Title: Protein content of microvessels isolated from postmortem human brain [1-231 of 1620]

Microvessels, the capillaries and small vessels that form the blood–brain barrier, were isolated from postmortem human brain tissue and digested for label-free proteomics. The microvessel fraction holds endothelial cells, pericytes and smooth muscle, the surrounding vascular basement membrane and attached astrocyte endfeet. The donor cohort included people without neurological disease and people with Alzheimer's disease or dementia with Lewy bodies. The study aimed to measure drug transporters, metabolizing enzymes and tight junction proteins for pharmacokinetic modelling of the brain.

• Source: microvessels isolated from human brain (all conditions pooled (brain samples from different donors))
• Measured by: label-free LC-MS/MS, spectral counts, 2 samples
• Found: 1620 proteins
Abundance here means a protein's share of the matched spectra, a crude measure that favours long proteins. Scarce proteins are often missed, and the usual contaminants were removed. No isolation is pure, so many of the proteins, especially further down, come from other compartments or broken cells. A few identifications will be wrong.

rank	gene	protein id	protein	amount (%)	known location
1	HSPG2	P98160	Basement membrane-specific heparan sulfate proteoglycan core protein	1.7	secreted and extracellular space
2	AHNAK	Q09666	Neuroblast differentiation-associated protein AHNAK	1.1	nucleus
3	LAMB2	P55268	Laminin subunit beta-2	0.92	secreted and extracellular space
4	PLEC	Q15149	Plectin	0.89	cytoplasm and cytoskeleton
5	COL6A3	P12111	Collagen alpha-3(VI) chain	0.88	secreted and extracellular space
6	MYH9	P35579	Myosin-9	0.84	cytoplasm and cytoskeleton
7	TUBB	P07437	Tubulin beta chain	0.84	cytoplasm and cytoskeleton
8	LAMA2	P24043	Laminin subunit alpha-2	0.83	secreted and extracellular space
9	LAMA5	O15230	Laminin subunit alpha-5	0.82	secreted and extracellular space
10	TUBA1B	P68363	Tubulin alpha-1B chain	0.81	cytoplasm and cytoskeleton
11	COL1A1	P02452	Collagen alpha-1(I) chain	0.78	secreted and extracellular space
12	LAMC1	P11047	Laminin subunit gamma-1	0.77	secreted and extracellular space
13	DYNC1H1	Q14204	Cytoplasmic dynein 1 heavy chain 1	0.74	cytoplasm and cytoskeleton
14	SPTBN1	Q01082	Spectrin beta chain, non-erythrocytic 1	0.66	cytoplasm and cytoskeleton
15	H4C1	P62805	Histone H4	0.57	nucleus and chromosome
16	ACTA2	P62736	Actin, aortic smooth muscle	0.55	cytoplasm and cytoskeleton
17	AGRN	O00468	Agrin	0.55	secreted and extracellular space
18	FLNA	P21333	Filamin-A	0.52	cytoplasm and cell cortex
19	HSP90AB1	P08238	Heat shock protein HSP 90-beta	0.48	cytoplasm and melanosome
20	FBN1	P35555	Fibrillin-1	0.47	secreted and extracellular space
21	FGB	P02675	Fibrinogen beta chain	0.45	secreted
22	ATP1A2	P50993	Sodium/potassium-transporting ATPase subunit alpha-2	0.43	membrane and cell membrane
23	VIM	P08670	Vimentin	0.43	cytoplasm and cytoskeleton
24	MYOF	Q9NZM1	Myoferlin	0.42	cell membrane and nucleus
25	SPTAN1	Q13813	Spectrin alpha chain, non-erythrocytic 1	0.42	cytoplasm and cytoskeleton
26	FGA	P02671	Fibrinogen alpha chain	0.42	secreted
27	BGN	P21810	Biglycan	0.41	secreted and extracellular space
28	H2AC4/H2AC1	P04908	Histone H2A type 1-B/E	0.41	nucleus and chromosome
29	MBP	P02686	Myelin basic protein	0.39	myelin membrane and nucleus
30	TINAGL1	Q9GZM7	Tubulointerstitial nephritis antigen-like	0.38	secreted
31	ACTN4	O43707	Alpha-actinin-4	0.37	nucleus and cytoplasm
32	NID2	Q14112	Nidogen-2	0.36	secreted and extracellular space
33	MYH11	P35749	Myosin-11	0.35	melanosome
34	COL6A1	P12109	Collagen alpha-1(VI) chain	0.35	secreted and extracellular space
35	LMNA	P02545	Prelamin-A/C	0.35	nucleus and nucleoplasm
36	NID1	P14543	Nidogen-1	0.34	secreted and extracellular space
37	CLTC	Q00610	Clathrin heavy chain 1	0.34	cytoplasmic vesicle membrane and membrane
38	DPYSL2	Q16555	Dihydropyrimidinase-related protein 2	0.33	cytoplasm and cytosol
39	H2BC5	P58876	Histone H2B type 1-D	0.33	nucleus and chromosome
40	TGM2	P21980	Protein-glutamine gamma-glutamyltransferase 2	0.33	cytoplasm and cytosol
41	APOE	P02649	Apolipoprotein E	0.32	secreted and extracellular space
42	FN1	P02751	Fibronectin	0.32	secreted and extracellular space
43	COL1A2	P08123	Collagen alpha-2(I) chain	0.31	secreted and extracellular space
44	COL4A2	P08572	Collagen alpha-2(IV) chain	0.31	secreted and extracellular space
45	GANAB	Q14697	Neutral alpha-glucosidase AB	0.3	endoplasmic reticulum and Golgi
46	CNP	P09543	2',3'-cyclic-nucleotide 3'-phosphodiesterase	0.29	membrane and melanosome
47	CKB	P12277	Creatine kinase B-type	0.29	cytoplasm and cytosol
48	EHD2	Q9NZN4	EH domain-containing protein 2	0.29	cell membrane and membrane
49	CLU	P10909	Clusterin	0.28	secreted and cytoplasm
50	SRSF1	Q07955	Serine/arginine-rich splicing factor 1	0.28	cytoplasm and nucleus
51	NEFM	P07197	Neurofilament medium polypeptide	0.28	cytoplasm and cytoskeleton
52	CANX	P27824	Calnexin	0.27	endoplasmic reticulum and mitochondrion
53	TLN1	Q9Y490	Talin-1	0.27	cell projection and ruffle membrane
54	ANXA6	P08133	Annexin A6	0.27	cytoplasm and melanosome
55	ANXA2	P07355	Annexin A2	0.27	secreted and extracellular space
56	UTRN	P46939	Utrophin	0.27	postsynaptic cell membrane and cytoplasm
57	NSF	P46459	Vesicle-fusing ATPase	0.26	cytoplasm
58	GFAP	P14136	Glial fibrillary acidic protein	0.26	cytoplasm
59	NEFL	P07196	Neurofilament light polypeptide	0.26	cell projection and axon
60	NAMPT	P43490	Nicotinamide phosphoribosyltransferase	0.25	nucleus and cytoplasm
61	H3-3A	P84243	Histone H3.3	0.25	nucleus and chromosome
62	C4A	P0C0L4	Complement C4-A	0.25	secreted and synapse
63	DHX9	Q08211	ATP-dependent RNA helicase A	0.24	nucleus and nucleoplasm
64	PYGB	P11216	Glycogen phosphorylase, brain form	0.24	
65	CALR	P27797	Calreticulin	0.24	endoplasmic reticulum and cytoplasm
66	EPB41L3	Q9Y2J2	Band 4.1-like protein 3	0.24	cytoplasm and cytoskeleton
67	HSP90B1	P14625	Endoplasmin	0.24	endoplasmic reticulum and sarcoplasmic reticulum lumen
68	ATP1A1	P05023	Sodium/potassium-transporting ATPase subunit alpha-1	0.24	cell membrane and basolateral cell membrane
69	DNM2	P50570	Dynamin-2	0.23	cytoplasm and cytoskeleton
70	COL6A2	P12110	Collagen alpha-2(VI) chain	0.23	secreted and extracellular space
71	LAMA4	Q16363	Laminin subunit alpha-4	0.22	secreted and extracellular space
72	ITGB1	P05556	Integrin beta-1	0.22	cell membrane and cell projection
73	PRKDC	P78527	DNA-dependent protein kinase catalytic subunit	0.22	nucleus and nucleolus
74	ATP5F1A	P25705	ATP synthase F(1) complex subunit alpha, mitochondrial	0.22	mitochondrion and cell membrane
75	MACROH2A1	O75367	Core histone macro-H2A.1	0.22	nucleus and chromosome
76	MYO1C	O00159	Unconventional myosin-Ic	0.21	cytoplasm and nucleus
77	CAMK2A	Q9UQM7	Calcium/calmodulin-dependent protein kinase type II subunit alpha	0.21	synapse and postsynaptic density
78	SYN1	P17600	Synapsin-1	0.21	synapse and Golgi
79	VCL	P18206	Vinculin	0.21	cell membrane and cell junction
80	COL12A1	Q99715	Collagen alpha-1(XII) chain	0.21	secreted and extracellular space
81	HSP90AA1	P07900	Heat shock protein HSP 90-alpha	0.2	nucleus and cytoplasm
82	PRELP	P51888	Prolargin	0.2	secreted and extracellular space
83	HSPB1	P04792	Heat shock protein beta-1	0.2	cytoplasm and nucleus
84	ILK	Q13418	Scaffold protein ILK	0.2	cell junction and focal adhesion
85	XRCC5	P13010	X-ray repair cross-complementing protein 5	0.2	nucleus and nucleolus
86	EEF1A1	P68104	Elongation factor 1-alpha 1	0.2	cytoplasm and nucleus
87	HNRNPA2B1	P22626	Heterogeneous nuclear ribonucleoproteins A2/B1	0.2	nucleus and nucleoplasm
88	CAVIN1	Q6NZI2	Caveolae-associated protein 1	0.2	membrane and caveola
89	TJP1	Q07157	Tight junction protein 1	0.2	cell membrane and cell junction
90	HNRNPK	P61978	Heterogeneous nuclear ribonucleoprotein K	0.19	cytoplasm and nucleus
91	FLNB	O75369	Filamin-B	0.19	cytoplasm and cell cortex
92	IQGAP1	P46940	Ras GTPase-activating-like protein IQGAP1	0.19	cell membrane and nucleus
93	HSPA5	P11021	Endoplasmic reticulum chaperone BiP	0.19	endoplasmic reticulum and melanosome
94	CYB5R3	P00387	NADH-cytochrome b5 reductase 3	0.19	endoplasmic reticulum and mitochondrion
95	YWHAE	P62258	14-3-3 protein epsilon	0.18	nucleus and cytoplasm
96	GLUD1	P00367	Glutamate dehydrogenase 1, mitochondrial	0.18	mitochondrion and endoplasmic reticulum
97	HSPA12B	Q96MM6	Heat shock 70 kDa protein 12B	0.18	
98	VDAC1	P21796	Non-selective voltage-gated ion channel VDAC1	0.18	mitochondrion and cell membrane
99	SNRNP200	O75643	U5 small nuclear ribonucleoprotein 200 kDa helicase	0.18	nucleus
100	PRPF8	Q6P2Q9	Pre-mRNA-processing-splicing factor 8	0.18	nucleus
101	XRCC6	P12956	X-ray repair cross-complementing protein 6	0.18	nucleus and chromosome
102	TNS1	Q9HBL0	Tensin-1	0.17	cell surface and cell junction
103	MSN	P26038	Moesin	0.17	cell membrane and cytoplasm
104	SLC3A2	P08195	Amino acid transporter heavy chain SLC3A2	0.17	apical cell membrane and cell membrane
105	CRYAB	P02511	Alpha-crystallin B chain	0.17	cytoplasm and nucleus
106	MVP	Q14764	Major vault protein	0.17	cytoplasm and nucleus
107	ACTN1	P12814	Alpha-actinin-1	0.17	cytoplasm and cytoskeleton
108	ABCB1	P08183	ATP-dependent translocase ABCB1	0.17	cell membrane and apical cell membrane
109	MATR3	P43243	Matrin-3	0.16	nucleus
110	SPARCL1	Q14515	SPARC-like protein 1	0.16	secreted and extracellular space
111	INA	Q16352	Alpha-internexin	0.16	
112	ACTG1	P63261	Actin, cytoplasmic 2	0.16	cytoplasm and cytoskeleton
113	PKM	P14618	Pyruvate kinase PKM	0.16	cytoplasm and nucleus
114	LMNB2	Q03252	Lamin-B2	0.16	nucleus
115	C3	P01024	Complement C3	0.16	secreted and cell surface
116	COL18A1	P39060	Collagen alpha-1(XVIII) chain	0.16	secreted and extracellular space
117	DSP	P15924	Desmoplakin	0.16	cell junction and desmosome
118	TRIM28	Q13263	Transcription intermediary factor 1-beta	0.15	nucleus
119	P4HB	P07237	Protein disulfide-isomerase	0.15	endoplasmic reticulum and melanosome
120	UBA52	P62987	Ubiquitin-ribosomal protein eL40 fusion protein	0.15	cytoplasm and nucleus
121	EEF2	P13639	Elongation factor 2	0.15	cytoplasm and nucleus
122	PDIA3	P30101	Protein disulfide-isomerase A3	0.15	endoplasmic reticulum and melanosome
123	HNRNPU	Q00839	Heterogeneous nuclear ribonucleoprotein U	0.15	nucleus and chromosome
124	PSAP	P07602	Prosaposin	0.15	lysosome and secreted
125	VCP	P55072	Transitional endoplasmic reticulum ATPase	0.15	cytoplasm and cytosol
126	HNRNPUL2	Q1KMD3	Heterogeneous nuclear ribonucleoprotein U-like protein 2	0.15	nucleus
127	ATP2A2	P16615	Sarcoplasmic/endoplasmic reticulum calcium ATPase 2	0.15	endoplasmic reticulum and sarcoplasmic reticulum membrane
128	PLP1	P60201	Myelin proteolipid protein	0.15	cell membrane and myelin membrane
129	SORBS2	O94875	Sorbin and SH3 domain-containing protein 2	0.15	cytoplasm and perinuclear region
130	FGG	P02679	Fibrinogen gamma chain	0.14	secreted
131	HSPD1	P10809	60 kDa heat shock protein, mitochondrial	0.14	mitochondrion
132	DDX3X	O00571	ATP-dependent RNA helicase DDX3X	0.14	cell membrane and nucleus
133	SLC2A1	P11166	Solute carrier family 2, facilitated glucose transporter member 1	0.14	cell membrane and melanosome
134	LAMB1	P07942	Laminin subunit beta-1	0.14	secreted and extracellular space
135	CA4	P22748	Carbonic anhydrase 4	0.14	cell membrane
136	ESYT1	Q9BSJ8	Extended synaptotagmin-1	0.14	endoplasmic reticulum and cell membrane
137	ACO2	Q99798	Aconitate hydratase, mitochondrial	0.14	mitochondrion
138	USP5	P45974	Ubiquitin carboxyl-terminal hydrolase 5	0.14	cytoplasm and stress granule
139	HSPA8	P11142	Heat shock cognate 71 kDa protein	0.14	cytoplasm and melanosome
140	SYN2	Q92777	Synapsin-2	0.14	synapse
141	VWF	P04275	von Willebrand factor	0.13	secreted and extracellular space
142	RPS3	P23396	Small ribosomal subunit protein uS3	0.13	cytoplasm and nucleus
143	EPHX1	P07099	Epoxide hydrolase 1	0.13	microsome membrane and endoplasmic reticulum
144	LAMA1	P25391	Laminin subunit alpha-1	0.13	secreted and extracellular space
145	RPS9	P46781	Small ribosomal subunit protein uS4	0.13	cytoplasm and nucleus
146	ITGA1	P56199	Integrin alpha-1	0.13	membrane
147	ITGA6	P23229	Integrin alpha-6	0.13	cell membrane
148	GNAO1	P09471	Guanine nucleotide-binding protein G(o) subunit alpha	0.13	cell membrane and membrane
149	SPTB	P11277	Spectrin beta chain, erythrocytic	0.13	cytoplasm and cytoskeleton
150	OLFML3	Q9NRN5	Olfactomedin-like protein 3	0.13	secreted
151	HNRNPR	O43390	Heterogeneous nuclear ribonucleoprotein R	0.13	nucleus and microsome
152	HK1	P19367	Hexokinase-1	0.13	mitochondrion and cytoplasm
153	COL14A1	Q05707	Collagen alpha-1(XIV) chain	0.13	secreted and extracellular space
154	ATP5F1B	P06576	ATP synthase F(1) complex subunit beta, mitochondrial	0.13	mitochondrion
155	CNDP2	Q96KP4	Cytosolic non-specific dipeptidase	0.13	cytoplasm
156	HNRNPM	P52272	Heterogeneous nuclear ribonucleoprotein M	0.13	nucleus and nucleolus
157	AP2B1	P63010	AP-2 complex subunit beta	0.13	cell membrane and membrane
158	MDH2	P40926	Malate dehydrogenase, mitochondrial	0.13	mitochondrion
159	RSU1	Q15404	Ras suppressor protein 1	0.13	
160	RPN1	P04843	Dolichyl-diphosphooligosaccharide--protein glycosyltransferase subunit 1	0.12	endoplasmic reticulum and melanosome
161	HNRNPC	P07910	Heterogeneous nuclear ribonucleoproteins C1/C2	0.12	nucleus
162	NDUFS1	P28331	NADH-ubiquinone oxidoreductase 75 kDa subunit, mitochondrial	0.12	mitochondrion
163	TUFM	P49411	Elongation factor Tu, mitochondrial	0.12	mitochondrion
164	DDX5	P17844	Probable ATP-dependent RNA helicase DDX5	0.12	nucleus and nucleolus
165	SQOR	Q9Y6N5	Sulfide:quinone oxidoreductase, mitochondrial	0.12	mitochondrion
166	HBA1	P69905	Hemoglobin subunit alpha	0.12	
167	NNT	Q13423	NAD(P) transhydrogenase, mitochondrial	0.12	mitochondrion
168	HADHA	P40939	Trifunctional enzyme subunit alpha, mitochondrial	0.11	mitochondrion
169	DDX39B	Q13838	Spliceosome RNA helicase DDX39B	0.11	nucleus and cytoplasm
170	HSPA12A	O43301	Heat shock 70 kDa protein 12A	0.11	cytoplasm and nucleus
171	PPP1CA	P62136	Serine/threonine-protein phosphatase PP1-alpha catalytic subunit	0.11	cytoplasm and nucleus
172	APOD	P05090	Apolipoprotein D	0.11	secreted
173	TMEM43	Q9BTV4	Transmembrane protein 43	0.11	endoplasmic reticulum and nucleus
174	NCL	P19338	Nucleolin	0.11	nucleus and nucleolus
175	ALB	P02768	Albumin	0.11	secreted
176	MX1	P20591	Interferon-induced GTP-binding protein Mx1	0.11	cytoplasm and endoplasmic reticulum
177	AP2M1	Q96CW1	AP-2 complex subunit mu	0.11	cell membrane and membrane
178	MAOA	P21397	Amine oxidase [flavin-containing] A	0.11	mitochondrion
179	HNRNPH1	P31943	Heterogeneous nuclear ribonucleoprotein H	0.11	nucleus and nucleoplasm
180	DNM1	Q05193	Dynamin-1	0.11	cell membrane and membrane
181	PHB1	P35232	Prohibitin 1	0.11	mitochondrion and nucleus
182	SEPTIN2	Q15019	Septin-2	0.11	cytoplasm and cytoskeleton
183	RAB1A	P62820	Ras-related protein Rab-1A	0.11	Golgi and endoplasmic reticulum
184	SORBS1	Q9BX66	Sorbin and SH3 domain-containing protein 1	0.11	cell junction and adherens junction
185	EFTUD2	Q15029	116 kDa U5 small nuclear ribonucleoprotein component	0.11	nucleus
186	PDCD6IP	Q8WUM4	Programmed cell death 6-interacting protein	0.11	cytoplasm and cytosol
187	MOG	Q16653	Myelin-oligodendrocyte glycoprotein	0.11	cell membrane
188	MYO1B	O43795	Unconventional myosin-Ib	0.11	
189	STOM	P27105	Stomatin	0.11	cell membrane and cytoplasm
190	LRPPRC	P42704	Leucine-rich PPR motif-containing protein, mitochondrial	0.11	mitochondrion and nucleus
191	PHB2	Q99623	Prohibitin-2	0.11	mitochondrion and cytoplasm
192	SLC25A3	Q00325	Solute carrier family 25 member 3	0.11	mitochondrion
193	EIF4A1	P60842	Eukaryotic initiation factor 4A-I	0.11	cytoplasm and perinuclear region
194	TUBB4B	P68371	Tubulin beta-4B chain	0.11	cytoplasm and cytoskeleton
195	ATP2B4	P23634	Plasma membrane calcium-transporting ATPase 4	0.11	cell membrane and cell projection
196	PFKL	P17858	ATP-dependent 6-phosphofructokinase, liver type	0.11	cytoplasm
197	VTN	P04004	Vitronectin	0.1	secreted and extracellular space
198	HSPA1A	P0DMV8	Heat shock 70 kDa protein 1A	0.1	cytoplasm and nucleus
199	UQCRC1	P31930	Cytochrome b-c1 complex subunit 1, mitochondrial	0.1	mitochondrion
200	TMPO	P42167	Lamina-associated polypeptide 2, isoforms beta/gamma	0.1	nucleus and cytoplasm
201	H1-4	P10412	Histone H1.4	0.1	nucleus and chromosome
202	DARS1	P14868	Aspartate--tRNA ligase, cytoplasmic	0.1	cytoplasm and cytosol
203	LRP1	Q07954	Prolow-density lipoprotein receptor-related protein 1	0.1	cell membrane and membrane
204	SPTA1	P02549	Spectrin alpha chain, erythrocytic 1	0.1	cytoplasm and cytoskeleton
205	HBB	P68871	Hemoglobin subunit beta	0.1	
206	GSN	P06396	Gelsolin	0.1	cytoplasm and cytoskeleton
207	NEFH	P12036	Neurofilament heavy polypeptide	0.1	cytoplasm and cytoskeleton
208	CS	O75390	Citrate synthase, mitochondrial	0.1	mitochondrion
209	STX1B	P61266	Syntaxin-1B	0.1	membrane and nucleus
210	IMMT	Q16891	MICOS complex subunit MIC60	0.1	mitochondrion
211	S100A10	P60903	Protein S100-A10	0.1	
212	SFPQ	P23246	Splicing factor, proline- and glutamine-rich	0.1	nucleus and cytoplasm
213	SLC6A12	P48065	Sodium- and chloride-dependent betaine transporter	0.1	basolateral cell membrane and cell membrane
214	PRDX1	Q06830	Peroxiredoxin-1	0.099	cytoplasm and melanosome
215	HNRNPA3	P51991	Heterogeneous nuclear ribonucleoprotein A3	0.099	nucleus
216	CNTNAP1	P78357	Contactin-associated protein 1	0.097	membrane and cell junction
217	SNTB1	Q13884	Beta-1-syntrophin	0.097	cell membrane and sarcolemma
218	PON2	Q15165	Serum paraoxonase/arylesterase 2	0.097	membrane
219	ILF3	Q12906	Interleukin enhancer-binding factor 3	0.096	nucleus and nucleolus
220	FTH1	P02794	Ferritin heavy chain	0.096	cytoplasm and lysosome
221	NONO	Q15233	Non-POU domain-containing octamer-binding protein	0.096	nucleus and nucleolus
222	SLC25A12	O75746	Electrogenic aspartate/glutamate antiporter SLC25A12, mitochondrial	0.096	mitochondrion
223	SLC25A5	P05141	ADP/ATP translocase 2	0.096	mitochondrion and membrane
224	CSNK2A1	P68400	Casein kinase II subunit alpha	0.095	nucleus
225	FLT1	P17948	Vascular endothelial growth factor receptor 1	0.094	cell membrane and endosome
226	ANXA4	P09525	Annexin A4	0.093	zymogen granule membrane
227	ARHGAP1	Q07960	Rho GTPase-activating protein 1	0.093	cytoplasm
228	EPRS1	P07814	Bifunctional glutamate/proline--tRNA ligase	0.093	cytoplasm and cytosol
229	STXBP1	P61764	Syntaxin-binding protein 1	0.093	cytoplasm and cytosol
230	OGDH	Q02218	2-oxoglutarate dehydrogenase complex component E1	0.093	mitochondrion and nucleus
231	SEPTIN11	Q9NVA2	Septin-11	0.093	cytoplasm and cytoskeleton

Vascular basement membrane components are most prominent, including perlecan (HSPG2), laminin alpha-2, alpha-5, beta-2 and gamma-1 chains, nidogens 1 and 2, agrin and collagen IV. Smooth muscle actin and myosin-11 point to mural cells, and the alpha-2 sodium pump subunit fits attached astrocyte endfeet. Fibrinogen chains come from residual blood, and myelin basic protein and CNP from white matter that co-purifies with the vessels; spectral counting also tends to rank very large proteins such as plectin and AHNAK highly.